## VIT_11s0016g00560, Peroxiredoxin Q, Vitis vinifera [D7TCA6]

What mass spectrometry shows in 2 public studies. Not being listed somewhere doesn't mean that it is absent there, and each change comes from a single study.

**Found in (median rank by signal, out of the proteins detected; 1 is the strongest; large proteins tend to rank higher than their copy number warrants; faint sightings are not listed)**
leaf	no. 120 of 2900 (1 study)
leaf (Vitis vinifera with Grapevine red blotch virus)	no. 120 of 3000 (1 study)
leaf petiole	no. 180 of 3900 (1 study)
young leaf	no. 160 of 2400 (1 study)
young leaf (Vitis vinifera with Grapevine red blotch virus)	no. 160 of 2400 (1 study)
leaf petiole (Vitis vinifera with Grapevine red blotch virus)	no. 220 of 4000 (1 study)
berry skin	no. 450 of 1000 (1 study)
berry skin (Vitis vinifera with Vitis berlandieri with Vitis riparia)	no. 570 of 1000 (1 study)